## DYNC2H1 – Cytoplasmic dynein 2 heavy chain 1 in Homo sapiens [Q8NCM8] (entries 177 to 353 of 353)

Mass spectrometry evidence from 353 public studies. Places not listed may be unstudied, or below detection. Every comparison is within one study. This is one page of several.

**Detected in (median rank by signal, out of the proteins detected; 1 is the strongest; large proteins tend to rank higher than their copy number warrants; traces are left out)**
- VCaP cells: #3800 of 7100 (1 study)
- A549 cells (Homo sapiens with Simian adenovirus Y25 with Severe acute respiratory syndrome coronavirus 2): #3600 of 6400 (1 study)
- skin fibroblasts: #3400 of 5800 (2 studies, 1500 to 5400)
- lung: #4400 of 9800 (2 studies, 4100 to 4800)
- H1299 cells: #3900 of 7500 (2 studies, 3100 to 4700)
- valve interstitial cells: #3900 of 7600 (1 study)
- medulloblastoma tumor: #4100 of 8300 (1 study)
- Mono-Mac-6 cells: #3500 of 6000 (1 study)
- A549 cells (Homo sapiens with Influenza B virus): #3300 of 5300 (1 study)
- RKO cells: #3900 of 7300 (3 studies, 2700 to 4900)
- A375 cells: #3700 of 6500 (8 studies, middle half 2100 to 4500)
- iPSC-derived astrocytes: #3800 of 6800 (4 studies, 3500 to 4200)
- HEK293A cells: #3100 of 4400 (1 study)
- neutrophils: #3300 of 5000 (1 study)
- HT-1080 cells: #4400 of 8900 (1 study)
- MCF7 and T47D cells: #4000 of 7400 (1 study)
- LS180 cells: #4900 of 11000 (1 study)
- MDA-MB-231 cells: #4000 of 7300 (6 studies, 540 to 4200)
- U2OS cells: #4200 of 8000 (5 studies, 2800 to 5200)
- THP-1 cells: #3600 of 6000 (2 studies, 3400 to 3900)
- MIA PaCa-2 cells: #3800 of 6500 (2 studies, 3300 to 4300)
- SK-MEL-2 cells: #4200 of 8000 (1 study)
- MOLM-13 cells: #4100 of 7600 (2 studies, 3700 to 4600)
- KBM-7 cells: #4100 of 7500 (1 study)
- cerebral organoids: #4100 of 7200 (4 studies, 96 to 5100)
- adrenal gland: #4000 of 6900 (2 studies, 2800 to 5300)
- induced pluripotent stem cells: #4300 of 7700 (8 studies, middle half 2800 to 4500)
- iPSC-derived cardiomyocytes: #4500 of 8600 (2 studies, 3400 to 5600)
- cardiac organoids: #3900 of 6600 (1 study)
- LNCaP AI cells: #4000 of 6700 (1 study)
- glioblastoma cells: #4200 of 7200 (3 studies, 3500 to 5300)
- WM239A cells: #4200 of 7200 (1 study)
- LNCaP cells: #4000 of 6300 (1 study)
- Hs 578T cells: #3700 of 5500 (1 study)
- iPSC-derived cardiac cells: #4100 of 6800 (1 study)
- A2780 cells: #4300 of 7600 (2 studies, 4300 to 4400)
- interventricular septum: #3700 of 5400 (1 study)
- BT-474 cells: #3700 of 5600 (1 study)
- cancer-associated fibroblasts: #4000 of 6400 (1 study)
- peripheral blood mononuclear cells: #4200 of 6600 (1 study)
- NCI-H660 cells: #5000 of 9500 (1 study)
- fibroblasts: #4300 of 7000 (2 studies, 4200 to 4500)
- germinal vesicle oocytes: #4000 of 6000 (1 study)
- HL-60 cells: #4000 of 5900 (1 study)
- blastocyst: #4000 of 5800 (1 study)
- HFFF2 cells: #4300 of 6700 (1 study)
- hepatic stellate cells: #4200 of 6400 (1 study)
- fibroblasts (Homo sapiens with Murine respirovirus): #4500 of 7300 (1 study)
- BE(2)-C cells: #4600 of 7400 (1 study)
- KYSE-270 cells: #4900 of 8300 (1 study)
- DAOY cells: #4500 of 7000 (1 study)
- Huh7 cells (Homo sapiens with Severe acute respiratory syndrome coronavirus 2): #4700 of 7600 (1 study)
- ovarian tumor: #4900 of 8100 (2 studies, 4000 to 5700)
- pancreatic islets: #4500 of 6900 (1 study)
- 2-cell embryo: #4200 of 6100 (1 study)
- SK-MEL-147 cells: #4900 of 8000 (1 study)
- BJ-5ta cells: #4400 of 6400 (1 study)
- SK-MEL-28 cells: #5700 of 11000 (1 study)
- JJN-3 cells: #5000 of 8400 (1 study)
- Huh7 cells: #5300 of 9200 (2 studies, 4700 to 5900)
- white matter: #4600 of 6900 (1 study)
- MAST109 cells: #5300 of 8700 (1 study)
- mammary xenograft tumor (Homo sapiens with Mus musculus): #5100 of 8100 (1 study)
- A-498 cells: #4900 of 7400 (1 study)
- SU.86.86 cells: #5300 of 7900 (1 study)
- TT cells: #5500 of 8100 (1 study)
- HFFF-TERT fibroblasts (Homo sapiens with Human betaherpesvirus 5): #5400 of 7800 (1 study)
- KCNR cells: #5800 of 8700 (1 study)
- iPSC-derived dopaminergic neurons: #6100 of 8800 (1 study)

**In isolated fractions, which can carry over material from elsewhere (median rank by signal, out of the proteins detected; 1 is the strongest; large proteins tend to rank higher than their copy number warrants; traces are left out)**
- MIA PaCa-2 cells, culture medium: #360 of 2600 (1 study)
- H69AR cells, membranes: #240 of 830 (1 study)
- MDA-MB-231 cells, mitochondria: #460 of 2100 (1 study)
- HEK293T cells, FUS droplets: #520 of 2400 (1 study)
- MDA-MB-231 cells, extracellular vesicles: #510 of 1800 (1 study)
- PC-3 cells, membranes: #1100 of 4600 (1 study)
- HEK293T cells, microsomes: #1300 of 6400 (1 study)
- HEK293T cells, REEP5-positive ER membrane vesicles: #1000 of 3700 (1 study)

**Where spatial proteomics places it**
- cytosol: NCI-H2009 cells

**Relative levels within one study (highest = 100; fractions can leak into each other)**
- T47D cells 100, MDA-MB-157 cells 50, CAL-51 cells 49, HCC1419 cells 47, down to SUM149PT cells 24
- MDA-MB-231 cells 100, MDA-MB-453 cells 99, HCC2157 cells 76, BT-549 cells 57, down to SUM185PE cells 41
- embryoid bodies 100, foreskin fibroblasts 79, induced pluripotent stem cells 55
- RKO cells 100, induced pluripotent stem cells 70, HT-29 cells 54
- SKM-1 cells 100, PL-21 cells 96, MM1 cells 73, SIG-M5 cells 66, down to HEL92.1.7 cells 14
- SEM cells 100, MHH-CALL-2 cells 95, MOLT-14 cells 79, MHH-CALL-4 cells 76, down to COG-LL-355h cells 13
- COR-L24 cells 100, KYSE-270 cells 21, SU.86.86 cells 11, TT cells 5
- HEK293T cells 100, CAL-33 cells 37, SK-N-AS cells 25, Jurkat cells 11
- HEK293T cells 100, RPE1 cells 42, U2OS cells 17, HCT116 cells 8
- BLM cells 100, NCI-H1975 cells 95, NCI-H2030 cells 76, SK-MEL-2 cells 57, down to MCF7 cells 21
- HEK293 cells 100, GAMG cells 41, MCF7 cells 28, LNCaP cells 15, down to HepG2 cells 3

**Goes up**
- 22Rv1 prostate cancer cells vs benign RWPE-1 cells, both in MEM — human 22Rv1 prostate cancer cells vs human RWPE-1 benign prostate epithelial cells — 2× (n=3)
- day 43 vs day 0 of differentiation — human cerebral organoids derived from stem cells — 1.4× (n=4)
- day 70 vs day 0 of differentiation — human cerebral organoids derived from stem cells — 1.6× (n=4)
- doxycycline-induced EWSR1-FLI1 knockdown vs untreated — human CHLA-10 Ewing sarcoma cells with doxycycline-inducible EWSR1-FLI1 shRNA — 1.7× (n=3)
- 14 days of differentiation (PBS) vs undifferentiated — human neural stem cells differentiated in culture for 14 days vs human neural stem cells in culture — 1.8× (n=3)
- embryoid bodies vs iPSCs — embryoid bodies differentiated from human hi12 iPSCs vs human hi12 induced pluripotent stem cells — 1.8× (n=3)
- embryoid body differentiation vs undifferentiated stem cells — embryoid bodies differentiated from human H9 embryonic stem cells vs human H9 embryonic stem cells — 1.4× (n=3)
- gefitinib-resistant HCC827/GR vs parental HCC827 — human HCC827 lung adenocarcinoma cells — 1.5× (n=3)
- sodium butyrate plus IL-5 (5 days) vs undifferentiated — human HL-60 clone 15 cells — 2.1× (n=4)
- Ngn2-induced neurons (18 days) vs hiPSCs — human hiPSC-derived Ngn2-induced neurons vs human hiPSCs — 2.6× (n=2)
- chronic BRAF-inhibitor resistant vs parental, both DMSO-treated — human K029A melanoma cells — 2× (n=3)
- long-term estrogen-deprived (LTED) cells in their own estrogen-free medium vs parental cells in normal medium — human MCF7 breast cancer cells — 1.6× (n=3)
- long-term estrogen deprivation vs parental regular medium — human MCF7 breast cancer cells — 1.9× (n=3)
- palbociclib (7 days) vs DMSO, in serum-containing medium — human MDA-MB-231 breast cancer cells — 1.5× (n=2)
- palbociclib (7 days) vs DMSO, serum-free medium for the last 24 h — human MDA-MB-231 breast cancer cells — 1.4× (n=3)
- PC3 prostate cancer cells vs benign RWPE-1 cells, both in MEM — human PC3 prostate cancer cells vs human RWPE-1 benign prostate epithelial cells — 2× (n=3)
- 4 days vs 0 min of differentiation — human pluripotent stem cells differentiating into cerebral organoids — 1.4× (n=4)
- 8 days vs 0 min of differentiation — human pluripotent stem cells differentiating into cerebral organoids — 1.4× (n=4)

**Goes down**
- riboflavin-deficient vs 1 µM riboflavin medium, 144 h — human A375 melanoma cells — 1.7× (n=5)
- term vs second trimester gestation — extracellular vesicles isolated from human amniotic fluid — 1.6× (n=6)
- ancestral SARS-CoV-2 (7 days) vs UV-inactivated ancestral virus — human Calu-3 lung adenocarcinoma cells — 1.3× (n=3)
- ancestral SARS-CoV-2 (7 days) vs not infected — human Calu-3 lung adenocarcinoma cells — 1.3× (n=3)
- alpha variant SARS-CoV-2 (7 days) vs not infected — human Calu-3 lung adenocarcinoma cells — 1.4× (n=3)
- cortical organoids (IDMA medium) vs undifferentiated iPSCs — 10-week cortical organoids differentiated from human induced pluripotent stem cells vs human induced pluripotent stem cells (UCLiOO017-A-1 line) — 1.7× (n=3)
- cortical organoids (BrainPhys medium) vs undifferentiated iPSCs — 10-week cortical organoids differentiated from human induced pluripotent stem cells vs human induced pluripotent stem cells (UCLiOO017-A-1 line) — 2.3× (n=3)
- luminespib vs DMSO — CT5-3hTERT cancer-associated fibroblast spheroids — 1.9× (n=3)
- 30 days of differentiation vs undifferentiated stem cells — human neocortex-derived neuroepithelial stem cell cultures — 5.5× (n=3)
- 60 days of differentiation vs undifferentiated stem cells — human neocortex-derived neuroepithelial stem cell cultures — 5.1× (n=3)
- 90 days of differentiation vs undifferentiated stem cells — human neocortex-derived neuroepithelial stem cell cultures — 4.5× (n=3)
- STIL vs FOXJ1-negative epithelium — laser-microdissected epithelial cells from human fallopian tube lesions and high-grade serous carcinoma — 1.9× (n=8)
- invasive carcinoma vs FOXJ1-negative epithelium — laser-microdissected epithelial cells from human fallopian tube lesions and high-grade serous carcinoma — 1.8× (n=6)
- heat shock vs control — crude chromatin fraction of human HEK293 cells — 1.6× (n=3)
- hypoxia (1% O2, 1 week) vs normoxia (21% O2) — human HEK293 wild-type cells — 1.6× (n=3)
- chronic heat stress 39 °C for 1 day vs 37 °C, wild type — human HEK293T cells — 1.9× (n=3)
- chronic heat stress 39 °C for 4 days vs 37 °C, wild type — human HEK293T cells — 2.7× (n=3)
- chronic heat stress 39 °C for 1 day vs 37 °C, Hsp90α knockout — human HEK293T cells — 1.6× (n=3)
- chronic heat stress 39 °C for 4 days vs 37 °C, Hsp90α knockout — human HEK293T cells — 4.2× (n=3)
- chronic heat stress 39 °C for 4 days vs 37 °C, Hsp90β knockout — human HEK293T cells — 2.8× (n=3)
- TSPAN3 overexpression vs CD63 overexpression — extracellular vesicles from human HEK-293T cells — 1.7× (n=3)
- cPDS vs untreated — human HEK293T cells — 1.5× (n=5)
- follistatin vs untreated — human embryonic stem cell-derived skeletal muscle myotubes (GENEA016 line) differentiated in culture — 1.6× (n=3)
- narciclasine (24 h) vs DMSO — human HMC3 microglial cells — 1.8× (n=3)
- Torin2 (24 h) vs DMSO — human HMC3 microglial cells — 2.2× (n=3)
- DMAG-17 (3 days) vs untreated — proliferative early-passage human IMR90 lung fibroblasts — 3× (n=3)
- day 1 vs day 0 of neuronal differentiation — H9 human embryonic stem cells differentiating into induced neurons by NGN2 induction — 1.3× (n=2)
- day 2 vs day 0 of neuronal differentiation — H9 human embryonic stem cells differentiating into induced neurons by NGN2 induction — 1.5× (n=2)
- day 17 of differentiation vs day 0 — human induced pluripotent stem cells differentiated into keratinocytes in culture — 2× (n=5)
- day 3 of neuronal differentiation vs undifferentiated iPSCs — human KOLF2.1J iPSCs differentiated into neurons in culture — 1.7× (n=5)
- day 7 of neuronal differentiation vs undifferentiated iPSCs — human KOLF2.1J iPSCs differentiated into neurons in culture — 1.7× (n=5)
- day 4 of differentiation vs day 0 iPSCs — human Ff-I01 iPSCs differentiated into hepatocyte-like cells in 2D culture — 1.4× (n=2)
- day 7 of differentiation vs day 0 iPSCs — human Ff-I01 iPSCs differentiated into hepatocyte-like cells in 2D culture — 1.9× (n=3)
- day 11 of differentiation vs day 0 iPSCs — human Ff-I01 iPSCs differentiated into hepatocyte-like cells in 2D culture — 1.4× (n=3)
- day 13 of differentiation vs day 0 iPSCs — human Ff-I01 iPSCs differentiated into hepatocyte-like cells in 2D culture — 1.9× (n=3); this study has 2 more such comparisons
- compound T (48 h) vs DMSO — human LNCaP cells — 1.5× (n=3)
- day 59 duct-like organoids vs day 13 pancreatic progenitors — pancreatic cells differentiated in vitro from human embryonic stem cell line HUES8 — 2.1× (n=3)
- 5 uM brequinar (7 days) vs DMSO — human PaTu-8902 pancreatic cancer cells — 1.4× (n=3)
- 5 uM brequinar (24 h) vs DMSO — human PaTu-8988T pancreatic cancer cells — 1.6× (n=3)
- JNJ-64619178 plus indisulam (96 h) vs DMSO — human PSN1 pancreatic cancer cells — 1.9× (n=8)
- palbociclib alone (enlarged) vs palbociclib plus Torin1 for 6 days — human RPE1 cells arrested in G1 with palbociclib — 1.8× (n=3)
- enlarged cells vs contact-inhibited cells, both in palbociclib for 6 days — human RPE1 cells arrested in G1 with palbociclib — 1.4× (n=3)
- CTCF degradation by IAA (24 h) vs untreated — human SEM B-cell acute lymphoblastic leukemia cells carrying an auxin-inducible degron on CTCF — 1.3× (n=3)
- CTCF degradation by IAA (48 h) vs untreated — human SEM B-cell acute lymphoblastic leukemia cells carrying an auxin-inducible degron on CTCF — 1.5× (n=3)
- differentiated vs undifferentiated, wild type — human SH-SY5Y neuroblastoma cells — 1.6× (n=3)

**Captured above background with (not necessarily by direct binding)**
- FLAG-SPSB1 pull-down vs empty vector pull-down — anti-FLAG pull-downs from human 293FT cells — 14× (n=4)
- RAF1-TurboID vs GFP-TurboID, both amino acid starved for 30 min — streptavidin pull-downs of biotinylated proteins from human cells with doxycycline-inducible TurboID fusions — 2.2× (n=3)
- RAF1 catalytic domain-TurboID vs GFP-TurboID, both serum starved for 20 h — streptavidin pull-downs of biotinylated proteins from human cells with doxycycline-inducible TurboID fusions — 2× (n=3)
- RAF1 catalytic domain-TurboID vs GFP-TurboID, both amino acid starved for 30 min — streptavidin pull-downs of biotinylated proteins from human cells with doxycycline-inducible TurboID fusions — 2.7× (n=3)
- PIH1D1 BioID vs EGFP BioID, with FBS — streptavidin pull-downs of BioID-labelled proteins from human Flp-In T-REx 293 cells — 2.2× (n=3)
- RPAP3 BioID vs EGFP BioID, with FBS — streptavidin pull-downs of BioID-labelled proteins from human Flp-In T-REx 293 cells — 2.4× (n=3)
- wild-type Sec61b pull-down vs control pull-down — Sec61b pull-downs from human HEK293 cells — quantified only in Sec61b WT (n=2)
- wild-type Sec61b pull-down with ER stress-inducing drug vs control pull-down — Sec61b pull-downs from human HEK293 cells — quantified only in Sec61b WT + drug (n=2)
- SH-SZT2 pull-down (starved) vs SH-GFP pull-down — anti-Strep pull-downs from human HEK293 Flp-In T-REx cells inducibly expressing SH-tagged bait — 21× (n=6)
- FAME immunoprecipitation vs negative control immunoprecipitation — immunoprecipitates from human HEK293 cells expressing mouse FAME — quantified only in FAME IP (n=6)
- FLAG-USP19 pull-down vs FLAG-MXRA8 pull-down — anti-FLAG pull-downs from human HEK293T cells — 3.1× (n=4)
- EV RNA-tagged pull-down vs control, 3 h co-incubation — RNA-binding protein pull-downs from human Jurkat T cells co-incubated with EVs from RBE cells — quantified only in EV RNA 3 h (n=3)
- EV RNA-tagged pull-down vs control, 5 h co-incubation — RNA-binding protein pull-downs from human Jurkat T cells co-incubated with EVs from RBE cells — quantified only in EV RNA 5 h (n=3)
- GFP-WDR34 wild type pull-down vs GFP alone — GFP-trap pull-downs from human RPE1 WDR34-knockout cells stably expressing GFP-tagged proteins, after DSP cross-linking — 9.4× (n=3)
- GFP-FAM134B pull-down vs GFP alone — anti-GFP pull-downs from human U2OS cells — quantified only in FAM134B DMSO (n=3)

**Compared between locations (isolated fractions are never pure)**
- FOXJ1-positive vs FOXJ1-negative epithelium — laser-microdissected epithelial cells from human fallopian tube lesions and high-grade serous carcinoma — 2.5× higher (n=25)
- fibroblasts vs iPSCs — Homo sapiens — 1.4× higher (n=3)
- nuclear fraction vs cytoplasmic fraction — Homo sapiens HEK293F cells — 2.5× lower (n=4)
- liver sinusoidal endothelial cells vs hepatocytes — Homo sapiens — 8× lower (n=3)
- nucleus vs whole cell input — human neural stem cells — 1.6× lower (n=4)
- nucleus vs cytosol — human neural stem cells — 1.9× lower (n=4)
- RKO cells vs iPSCs — Homo sapiens — 1.4× higher (n=3)
- large extracellular vesicles vs cell lysate — human SW480 colorectal cancer cells — quantified only in SW480 lEV (n=3)
- large extracellular vesicles vs cell lysate — human SW620 colorectal cancer cells — quantified only in SW620 lEV (n=3)
- small membrane-bound remnants vs cell lysate — human SW620 colorectal cancer cells — quantified only in SW620 sMB-R (n=3)